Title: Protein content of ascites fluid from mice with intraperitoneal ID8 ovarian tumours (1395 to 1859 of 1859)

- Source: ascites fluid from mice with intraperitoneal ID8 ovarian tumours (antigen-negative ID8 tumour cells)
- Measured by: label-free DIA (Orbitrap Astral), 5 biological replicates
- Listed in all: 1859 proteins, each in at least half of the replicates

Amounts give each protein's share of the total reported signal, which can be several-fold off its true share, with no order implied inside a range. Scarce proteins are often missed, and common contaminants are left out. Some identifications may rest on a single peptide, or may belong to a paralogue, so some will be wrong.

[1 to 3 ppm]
- Aamdc, Mth938 domain-containing protein
- Abcg2, Broad substrate specificity ATP-binding cassette transporter ABCG2
- Abracl, Costars family protein ABRACL
- Acaa2, 3-ketoacyl-CoA thiolase, mitochondrial
- Acat2, Acetyl-CoA acetyltransferase, cytosolic
- Acp2, Lysosomal acid phosphatase
- Acy3, N-acyl-aromatic-L-amino acid amidohydrolase (carboxylate-forming)
- Adamdec1, ADAM DEC1
- Adgrg3, Adhesion G protein-coupled receptor G3
- Adk, Adenosine kinase
- Adrm1, Proteasomal ubiquitin receptor ADRM1
- Adss2, Adenylosuccinate synthetase isozyme 2
- Afp, Alpha-fetoprotein
- Ahsa1, Activator of 90 kDa heat shock protein ATPase homolog 1
- Aimp1, Aminoacyl tRNA synthase complex-interacting multifunctional protein 1
- Aimp2, Aminoacyl tRNA synthase complex-interacting multifunctional protein 2
- Aldh16a1, Aldehyde dehydrogenase family 16 member A1
- Aldh7a1, Alpha-aminoadipic semialdehyde dehydrogenase
- Alox15, Polyunsaturated fatty acid lipoxygenase ALOX15
- Amhr2, Anti-Muellerian hormone type-2 receptor
- Angptl8, Angiopoietin-like protein 8
- Anxa5, Annexin A5
- Anxa6, Annexin A6
- Aoah, Acyloxyacyl hydrolase
- Ap1g1, AP-1 complex subunit gamma-1
- Ap1m1, AP-1 complex subunit mu-1
- Ap1s1, AP-1 complex subunit sigma-1A
- Api5, Apoptosis inhibitor 5
- Arl3, ADP-ribosylation factor-like protein 3
- Armc10, Armadillo repeat-containing protein 10
- Arpc5l, Actin-related protein 2/3 complex subunit 5-like protein
- Arrb1, Beta-arrestin-1
- Aspn, Asporin
- Atg7, Ubiquitin-like modifier-activating enzyme ATG7
- Atp5f1b, ATP synthase F(1) complex catalytic subunit beta, mitochondrial
- Atp6v1e1, V-type proton ATPase subunit E 1
- Atp6v1g1, V-type proton ATPase subunit G 1
- Atp6v1h, V-type proton ATPase subunit H
- Atrn, Attractin
- Atxn10, Ataxin-10
- Bag3, BAG family molecular chaperone regulator 3
- Bag6, Large proline-rich protein BAG6
- Best2, Bestrophin-2
- Bgn, Biglycan
- Bin1, Myc box-dependent-interacting protein 1
- Boc, Brother of CDO
- Bpnt1, 3'(2'),5'-bisphosphate nucleotidase 1
- Bzw1, eIF5-mimic protein 2
- Cacna2d1, Voltage-dependent calcium channel subunit alpha-2/delta-1
- Camk1, Calcium/calmodulin-dependent protein kinase type 1
- Canx, Calnexin
- Casp3, Caspase-3
- Cbx3, Chromobox protein homolog 3
- Cd177, CD177 antigen
- Cdc37, Hsp90 co-chaperone Cdc37
- Cdh6, Cadherin-6
- Chst1, Carbohydrate sulfotransferase 1
- Chst14, Carbohydrate sulfotransferase 14
- Cilp2, Cartilage intermediate layer protein 2
- Clec14a, C-type lectin domain family 14 member A
- Cmas, N-acylneuraminate cytidylyltransferase
- Cnn2, Calponin-2
- Cnn3, Calponin-3
- Cntn1, Contactin-1
- Col11a2, Collagen alpha-2(XI) chain
- Col14a1, Collagen alpha-1(XIV) chain
- Col6a5, Collagen alpha-5(VI) chain
- Comt, Catechol O-methyltransferase
- Cops3, COP9 signalosome complex subunit 3
- Cops4, COP9 signalosome complex subunit 4
- Cops7a, COP9 signalosome complex subunit 7a
- Cops8, COP9 signalosome complex subunit 8
- Coro7, Coronin-7
- Creb3l3, Cyclic AMP-responsive element-binding protein 3-like protein 3
- Crk, Adapter molecule crk
- Crot, Peroxisomal carnitine O-octanoyltransferase
- Csf2ra, Granulocyte-macrophage colony-stimulating factor receptor subunit alpha
- Ctsh, Pro-cathepsin H
- Cxcl16, C-X-C motif chemokine 16
- Cyfip1, Cytoplasmic FMR1-interacting protein 1
- D1Pas1/Ddx3x, Putative ATP-dependent RNA helicase Pl10
- Ddah2, Putative hydrolase DDAH2
- Ddt, D-dopachrome decarboxylase
- Dhh, Desert hedgehog protein
- Dhx15, ATP-dependent RNA helicase DHX15
- Diaph1, Protein diaphanous homolog 1
- Dlst, Dihydrolipoyllysine-residue succinyltransferase component of 2-oxoglutarate dehydrogenase complex, mitochondrial
- Dnajb11, DnaJ homolog subfamily B member 11
- Dnase1, Deoxyribonuclease-1
- Dnm1l, Dynamin-1-like protein
- Dnm2, Dynamin-2
- Dpysl3, Dihydropyrimidinase-related protein 3
- Dpysl5, Dihydropyrimidinase-related protein 5
- Dusp3, Dual specificity protein phosphatase 3
- Dync1h1, Cytoplasmic dynein 1 heavy chain 1
- Dynll1, Dynein light chain 1, cytoplasmic
- Ecm2, Extracellular matrix protein 2
- Efnb1, Ephrin-B1
- Eif3h, Eukaryotic translation initiation factor 3 subunit H
- Eif3i, Eukaryotic translation initiation factor 3 subunit I
- Eif3m, Eukaryotic translation initiation factor 3 subunit M
- Eif4g1, Eukaryotic translation initiation factor 4 gamma 1
- Elob, Elongin-B
- Eloc, Elongin-C
- Emilin1, EMILIN-1
- Enoph1, Enolase-phosphatase E1
- Entpd6, Ectonucleoside triphosphate diphosphohydrolase 6
- Eprs1, Bifunctional glutamate/proline--tRNA ligase
- Erp29, Endoplasmic reticulum resident protein 29
- Ewsr1, RNA-binding protein EWS
- Extl1, Exostosin-like 1
- Fabp5, Fatty acid-binding protein 5
- Fam234a, Protein FAM234A
- Farsb, Phenylalanine--tRNA ligase beta subunit
- Fbl, rRNA 2'-O-methyltransferase fibrillarin
- Fdps, Farnesyl pyrophosphate synthase
- Fkbp4, Peptidyl-prolyl cis-trans isomerase FKBP4
- Flrt2, Leucine-rich repeat transmembrane protein FLRT2
- Fmod, Fibromodulin
- Fn3krp, Ketosamine-3-kinase
- Fubp1, Far upstream element-binding protein 1
- Fuom, Fucose mutarotase
- Galm, Galactose mutarotase
- Gba1, Lysosomal acid glucosylceramidase
- Gbe1, 1,4-alpha-glucan-branching enzyme
- Gdf2, Growth/differentiation factor 2
- Gfus, GDP-L-fucose synthase
- Ghrl, Appetite-regulating hormone
- Gimap4, GTPase IMAP family member 4
- Gkn1, Gastrokine-1
- Gla, Alpha-galactosidase A
- Gnai2, Guanine nucleotide-binding protein G(i) subunit alpha-2
- Gns, N-acetylglucosamine-6-sulfatase
- Gpd1, Glycerol-3-phosphate dehydrogenase [NAD(+)], cytoplasmic
- Gpd1l, Glycerol-3-phosphate dehydrogenase 1-like protein
- Grb2, Growth factor receptor-bound protein 2
- Gstm5, Glutathione S-transferase Mu 5
- H1-5, Histone H1.5
- H2az1/H2az2, Histone H2A.Z
- Hk3, Hexokinase-3
- Hmgn2, Non-histone chromosomal protein HMG-17
- Hnrnpa3, Heterogeneous nuclear ribonucleoprotein A3
- Hnrnpd, Heterogeneous nuclear ribonucleoprotein D0
- Hnrnpf, Heterogeneous nuclear ribonucleoprotein F
- Hpcal1, Hippocalcin-like protein 1
- Hspa1b/Hspa1a, Heat shock 70 kDa protein 1B
- Iars1, Isoleucine--tRNA ligase, cytoplasmic
- Ids, Iduronate 2-sulfatase
- Idua, Alpha-L-iduronidase
- Igdcc4, Immunoglobulin superfamily DCC subclass member 4
- Ighv2-4, Immunoglobulin heavy variable 2-4
- Il6ra, Interleukin-6 receptor subunit alpha
- Ilf3, Interleukin enhancer-binding factor 3
- Inpp1, Inositol polyphosphate 1-phosphatase
- Jup, Junction plakoglobin
- Khsrp, Far upstream element-binding protein 2
- Kiaa1549, UPF0606 protein KIAA1549
- Krt8, Keratin, type II cytoskeletal 8
- Lactb2, Endoribonuclease LACTB2
- Lama4, Laminin subunit alpha-4
- Loxl2, Lysyl oxidase homolog 2
- Lrp4, Low-density lipoprotein receptor-related protein 4
- Lrrn1, Leucine-rich repeat neuronal protein 1
- Lsm3, U6 snRNA-associated Sm-like protein LSm3
- Lsp1, Lymphocyte-specific protein 1
- Ltbp1, Latent-transforming growth factor beta-binding protein 1
- Lyplal1, Lysophospholipase-like protein 1
- Mapk14, Mitogen-activated protein kinase 14
- Mapre1, Microtubule-associated protein RP/EB family member 1
- Mat2b, Methionine adenosyltransferase 2 subunit beta
- Mcm3, DNA replication licensing factor MCM3
- Mcm7, DNA replication licensing factor MCM7
- Med23, Mediator of RNA polymerase II transcription subunit 23
- Memo1, Protein MEMO1
- Metap2, Methionine aminopeptidase 2
- Mgat3, Beta-1,4-mannosyl-glycoprotein 4-beta-N-acetylglucosaminyltransferase
- Mmp9, Matrix metalloproteinase-9
- Mob1b/Mob1a, MOB kinase activator 1B
- Mpst, 3-mercaptopyruvate sulfurtransferase
- Mup20, Major urinary protein 20
- Mydgf, Myeloid-derived growth factor
- Myh4, Myosin-4
- Mylk3/Mylk4/Mylk2, Myosin light chain kinase 3
- Nagpa, N-acetylglucosamine-1-phosphodiester alpha-N-acetylglucosaminidase
- Nampt, Nicotinamide phosphoribosyltransferase
- Nans, N-acetylneuraminate-9-phosphate synthase
- Naprt, Nicotinate phosphoribosyltransferase
- Naxd, ATP-dependent (S)-NAD(P)H-hydrate dehydratase
- Ndst1, Bifunctional heparan sulfate N-deacetylase/N-sulfotransferase 1
- Nebl, Nebulette
- Nedd4, E3 ubiquitin-protein ligase NEDD4
- Nit2, Omega-amidase NIT2
- Nolc1, Nucleolar and coiled-body phosphoprotein 1
- Nop56, Nucleolar protein 56
- Notch2, Neurogenic locus notch homolog protein 2
- Npepl1, Probable aminopeptidase NPEPL1
- Nrdc, Nardilysin
- Nsfl1c, NSFL1 cofactor p47
- Ntf3, Neurotrophin-3
- Nucks1, Nuclear ubiquitous casein and cyclin-dependent kinase substrate 1
- Nudcd1, NudC domain-containing protein 1
- Olfml2a, Olfactomedin-like protein 2A
- Osbpl9, Oxysterol-binding protein-related protein 9
- Ostf1, Osteoclast-stimulating factor 1
- Oxsr1, Serine/threonine-protein kinase OSR1
- P01811, Ig heavy chain V region UPC10
- P18527, Ig heavy chain V region 914
- P84751, Ig heavy chain Mem5
- Pacsin2, Protein kinase C and casein kinase substrate in neurons protein 2
- Parp1, Poly [ADP-ribose] polymerase 1
- Pcdh18, Protocadherin 18
- Pcdhb14/Pcdhb6, Protocadherin beta-14
- Pcmt1, Protein-L-isoaspartate(D-aspartate) O-methyltransferase
- Pdcd5, Programmed cell death protein 5
- Pea15, Astrocytic phosphoprotein PEA-15
- Pfkm, ATP-dependent 6-phosphofructokinase, muscle type
- Pgghg, Protein-glucosylgalactosylhydroxylysine glucosidase
- Pgm3, Phosphoacetylglucosamine mutase
- Plxnb1, Plexin-B1
- Plxnd1, Plexin-D1
- Prkaca, cAMP-dependent protein kinase catalytic subunit alpha
- Prkar2b, cAMP-dependent protein kinase type II-beta regulatory subunit
- Prpf19, Pre-mRNA-processing factor 19
- Prps1, Ribose-phosphate pyrophosphokinase 1
- Prss23, Serine protease 23
- Psmc3, 26S proteasome regulatory subunit 6A
- Psmc4, 26S proteasome regulatory subunit 6B
- Psmc6, 26S proteasome regulatory subunit 10B
- Psmd1, 26S proteasome non-ATPase regulatory subunit 1
- Psmd12, 26S proteasome non-ATPase regulatory subunit 12
- Psme3, Proteasome activator complex subunit 3
- Ptpn11, Tyrosine-protein phosphatase non-receptor type 11
- Pura, Transcriptional activator protein Pur-alpha
- Pycard, Apoptosis-associated speck-like protein containing a CARD
- Q91V76, Ester hydrolase C11orf54 homolog
- Qars1, Glutamine--tRNA ligase
- Rab18, Ras-related protein Rab-18
- Rab1b, Ras-related protein Rab-1B
- Rab32, Ras-related protein Rab-32
- Rab5a, Ras-related protein Rab-5A
- Rac2, Ras-related C3 botulinum toxin substrate 2
- Rangap1, Ran GTPase-activating protein 1
- Rap1a, Ras-related protein Rap-1A
- Rap1gds1, Rap1 GTPase-GDP dissociation stimulator 1
- Rcc2, Protein RCC2
- Rdx, Radixin
- Reck, Reversion-inducing cysteine-rich protein with Kazal motifs
- Rgma, Repulsive guidance molecule A
- Rgs10, Regulator of G-protein signaling 10
- Rpl10l/Rpl10, Large ribosomal subunit protein uL16-like
- Rpl11, Large ribosomal subunit protein uL5
- Rpl13, Large ribosomal subunit protein eL13
- Rpl13a, Large ribosomal subunit protein uL13
- Rpl14, Large ribosomal subunit protein eL14
- Rpl18, Large ribosomal subunit protein eL18
- Rpl23, Large ribosomal subunit protein uL14
- Rpl24, Large ribosomal subunit protein eL24
- Rpl27, Large ribosomal subunit protein eL27
- Rpl29, Large ribosomal subunit protein eL29
- Rpl3, Large ribosomal subunit protein uL3
- Rpl30, Large ribosomal subunit protein eL30
- Rpl31, Large ribosomal subunit protein eL31
- Rpl35, Large ribosomal subunit protein uL29
- Rpl4, Large ribosomal subunit protein uL4
- Rpl5, Large ribosomal subunit protein uL18
- Rpl6, Large ribosomal subunit protein eL6
- Rps12, Small ribosomal subunit protein eS12
- Rps14, Small ribosomal subunit protein uS11
- Rps2, Small ribosomal subunit protein uS5
- Rps3a, Small ribosomal subunit protein eS1
- Rps6ka3, Ribosomal protein S6 kinase alpha-3
- Rrm1, Ribonucleoside-diphosphate reductase large subunit
- Ruvbl1, RuvB-like 1
- Ruvbl2, RuvB-like 2
- Samhd1, Deoxynucleoside triphosphate triphosphohydrolase SAMHD1
- Scrn3, Secernin-3
- Sdf4, 45 kDa calcium-binding protein
- Sec31a, Protein transport protein Sec31A
- Selenof, Selenoprotein F
- Sephs1, Selenide, water dikinase 1
- Septin2, Septin-2
- Septin9, Septin-9
- Serinc3, Serine incorporator 3
- Serpina1f, Alpha-1-antitrypsin 1-6
- Serpina3b, Serine protease inhibitor A3B
- Serpine2, Glia-derived nexin
- Serpini1, Neuroserpin
- Smpdl3a, Cyclic GMP-AMP phosphodiesterase SMPDL3A
- Snrpb/Snrpn, Small nuclear ribonucleoprotein-associated protein B
- Snrpd1, Small nuclear ribonucleoprotein Sm D1
- Snrpd2, Small nuclear ribonucleoprotein Sm D2
- Snrpe, Small nuclear ribonucleoprotein E
- Snrpg, Small nuclear ribonucleoprotein G
- Snx2, Sorting nexin-2
- Snx5, Sorting nexin-5
- Sod2, Superoxide dismutase [Mn], mitochondrial
- Src, Proto-oncogene tyrosine-protein kinase Src
- Srsf1, Serine/arginine-rich splicing factor 1
- Srsf2, Serine/arginine-rich splicing factor 2
- Srsf3, Serine/arginine-rich splicing factor 3
- St3gal5, Lactosylceramide alpha-2,3-sialyltransferase
- St6gal1, Beta-galactoside alpha-2,6-sialyltransferase 1
- Stat3, Signal transducer and activator of transcription 3
- Stc2, Stanniocalcin-2
- Stom, Stomatin
- Strap, Serine-threonine kinase receptor-associated protein
- Stx7, Syntaxin-7
- Sub1, Activated RNA polymerase II transcriptional coactivator p15
- Tardbp, TAR DNA-binding protein 43
- Tcea1, Transcription elongation factor A protein 1
- Tgfb3, Transforming growth factor beta-3 proprotein
- Tgoln1, Trans-Golgi network integral membrane protein 1
- Thbs3, Thrombospondin-3
- Tinagl1, Tubulointerstitial nephritis antigen-like
- Tiprl, TIP41-like protein
- Tjp2, Tight junction protein 2
- Tmod3, Tropomodulin-3
- Tmpo, Lamina-associated polypeptide 2, isoforms beta/delta/epsilon/gamma
- Tnpo1, Transportin-1
- Tpd52, Tumor protein D52
- Tpd52l2, Tumor protein D54
- Tpp2, Tripeptidyl-peptidase 2
- Trim75, Tripartite motif-containing protein 75
- Tsku, Tsukushi
- Tubb6, Tubulin beta-6 chain
- Txndc5, Thioredoxin domain-containing protein 5
- Ube2d3/Ube2d2/Ube2d2b, Ubiquitin-conjugating enzyme E2 D3
- Ubxn1, UBX domain-containing protein 1
- Uggt1, UDP-glucose:glycoprotein glucosyltransferase 1
- Unc45b, Protein unc-45 homolog B
- Uso1, General vesicular transport factor p115
- Vamp8, Vesicle-associated membrane protein 8
- Vasp, Vasodilator-stimulated phosphoprotein
- Vps26b, Vacuolar protein sorting-associated protein 26B
- Wfdc18, WAP four-disulfide core domain protein 18
- Xpo7, Exportin-7
- Yars1, Tyrosine--tRNA ligase, cytoplasmic

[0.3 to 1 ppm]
- Aco2, Aconitate hydratase, mitochondrial
- Adamts8, A disintegrin and metalloproteinase with thrombospondin motifs 8
- Add3, Gamma-adducin
- Adh7, All-trans-retinol dehydrogenase [NAD(+)] ADH7
- Akr7a2, Aflatoxin B1 aldehyde reductase member 2
- Akt2, RAC-beta serine/threonine-protein kinase
- Apip, Methylthioribulose-1-phosphate dehydratase
- Arcn1, Coatomer subunit delta
- As3mt, Arsenite methyltransferase
- Atp1b1, Sodium/potassium-transporting ATPase subunit beta-1
- B3gnt9, UDP-GlcNAc:betaGal beta-1,3-N-acetylglucosaminyltransferase 9
- B4galt3, Beta-1,4-galactosyltransferase 3
- Banf1, Barrier-to-autointegration factor
- Bles03, UPF0696 protein C11orf68 homolog
- Bpnt2, Golgi-resident adenosine 3',5'-bisphosphate 3'-phosphatase
- Cad, Multifunctional protein CAD
- Calcoco1, Calcium-binding and coiled-coil domain-containing protein 1
- Cast, Calpastatin
- Cd2ap, CD2-associated protein
- Chgb, Secretogranin-1
- Clec2d, C-type lectin domain family 2 member D
- Colgalt1, Procollagen galactosyltransferase 1
- Csrp1, Cysteine and glycine-rich protein 1
- Ctps1, CTP synthase 1
- Cxcl12, Stromal cell-derived factor 1
- Ddx6, Probable ATP-dependent RNA helicase DDX6
- Dnajb4, DnaJ homolog subfamily B member 4
- Dync1li1, Cytoplasmic dynein 1 light intermediate chain 1
- Eif1ax, Eukaryotic translation initiation factor 1A, X-chromosomal
- Eif4a3, Eukaryotic initiation factor 4A-III
- Elane, Neutrophil elastase
- Farsa, Phenylalanine--tRNA ligase alpha subunit
- Fbxo4, F-box only protein 4
- Fbxo6, F-box only protein 6
- Fkbp3, Peptidyl-prolyl cis-trans isomerase FKBP3
- Galk2, N-acetylgalactosamine kinase
- Gbp3, Guanylate-binding protein 3
- Gmps, GMP synthase [glutamine-hydrolyzing]
- Gstt1, Glutathione S-transferase theta-1
- Hnrnph1, Heterogeneous nuclear ribonucleoprotein H
- Hspa4l, Heat shock 70 kDa protein 4L
- Idh2, Isocitrate dehydrogenase [NADP], mitochondrial
- IGHE, Immunoglobulin heavy constant epsilon
- Il1rn, Interleukin-1 receptor antagonist protein
- Krt18, Keratin, type I cytoskeletal 18
- Lama3, Laminin subunit alpha-3
- Lsm6, U6 snRNA-associated Sm-like protein LSm6
- Map1s, Microtubule-associated protein 1S
- Mb, Myoglobin
- Mcm2, DNA replication licensing factor MCM2
- Mfng, Beta-1,3-N-acetylglucosaminyltransferase manic fringe
- Myo18a, Unconventional myosin-XVIIIa
- Nccrp1, F-box only protein 50
- Niban1, Protein Niban 1
- Nln, Neurolysin, mitochondrial
- Nono, Non-POU domain-containing octamer-binding protein
- Nqo1, NAD(P)H dehydrogenase [quinone] 1
- Nrbp1, Nuclear receptor-binding protein
- Nt5c, 5'(3')-deoxyribonucleotidase, cytosolic type
- Nudt16, U8 snoRNA-decapping enzyme
- Nudt21, Cleavage and polyadenylation specificity factor subunit 5
- Numa1, Nuclear mitotic apparatus protein 1
- P01803, Ig heavy chain V region AMPC1
- Pcyt1a, Choline-phosphate cytidylyltransferase A
- Pde5a, cGMP-specific 3',5'-cyclic phosphodiesterase
- Pdlim5, PDZ and LIM domain protein 5
- Pmm2, Phosphomannomutase 2
- Podn, Podocan
- Ppp2r2a, Serine/threonine-protein phosphatase 2A 55 kDa regulatory subunit B alpha isoform
- Ppp6r3, Serine/threonine-protein phosphatase 6 regulatory subunit 3
- Prkacb, cAMP-dependent protein kinase catalytic subunit beta
- Prkar2a, cAMP-dependent protein kinase type II-alpha regulatory subunit
- Ptbp2, Polypyrimidine tract-binding protein 2
- Ptprb, Receptor-type tyrosine-protein phosphatase beta
- Rab5b, Ras-related protein Rab-5B
- Rab8a, Ras-related protein Rab-8A
- Rbbp7, Histone-binding protein RBBP7
- Renbp, N-acylglucosamine 2-epimerase
- Rhag, Ammonium transporter Rh type A
- Rnf213, E3 ubiquitin-protein ligase RNF213
- Rpl28, Large ribosomal subunit protein eL28
- Rpl38, Large ribosomal subunit protein eL38
- Rpl8, Large ribosomal subunit protein uL2
- Rpl9, Large ribosomal subunit protein uL6
- Rps19, Small ribosomal subunit protein eS19
- Rrbp1, Ribosome-binding protein 1
- S100a10, Protein S100-A10
- Saa2, Serum amyloid A-2 protein
- Scrn1, Secernin-1
- Sec23b, Protein transport protein Sec23B
- Serbp1, SERPINE1 mRNA-binding protein 1
- Slc16a1, Monocarboxylate transporter 1
- Slc43a1, Large neutral amino acids transporter small subunit 3
- Smyd5, Protein-lysine N-trimethyltransferase SMYD5
- Snrpa, U1 small nuclear ribonucleoprotein A
- Snx12, Sorting nexin-12
- Snx6, Sorting nexin-6
- Sorbs2, Sorbin and SH3 domain-containing protein 2
- Spag9, C-Jun-amino-terminal kinase-interacting protein 4
- Sptb, Spectrin beta chain, erythrocytic
- Stk26/Stk24, Serine/threonine-protein kinase 26
- Tfr2, Transferrin receptor protein 2
- Tmem132c, Transmembrane protein 132C
- Tnpo3, Transportin-3
- Tollip, Toll-interacting protein
- Treh, Trehalase
- Trnt1, CCA tRNA nucleotidyltransferase 1, mitochondrial
- Uap1, UDP-N-acetylhexosamine pyrophosphorylase
- Ube2h, Ubiquitin-conjugating enzyme E2 H
- Ubr4, E3 ubiquitin-protein ligase UBR4
- Uchl5, Ubiquitin carboxyl-terminal hydrolase isozyme L5
- Ugdh, UDP-glucose 6-dehydrogenase
- Vbp1, Prefoldin subunit 3

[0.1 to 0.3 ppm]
- Dbn1, Drebrin
- Dhx9, ATP-dependent RNA helicase A
- Fam114a2, Protein FAM114A2
- Hmgn1, Non-histone chromosomal protein HMG-14
- Kif5b, Kinesin-1 heavy chain
- Mybbp1a, Myb-binding protein 1A
- Pfdn2, Prefoldin subunit 2
- Ppp6r2, Serine/threonine-protein phosphatase 6 regulatory subunit 2
- Prpsap1, Phosphoribosyl pyrophosphate synthase-associated protein 1
- Pvalb, Parvalbumin alpha
- RTRAF, RNA transcription, translation and transport factor protein
- Skic8, Superkiller complex protein 8
- Snx4, Sorting nexin-4
- Uba5, Ubiquitin-like modifier-activating enzyme 5
- Wfdc1, WAP four-disulfide core domain protein 1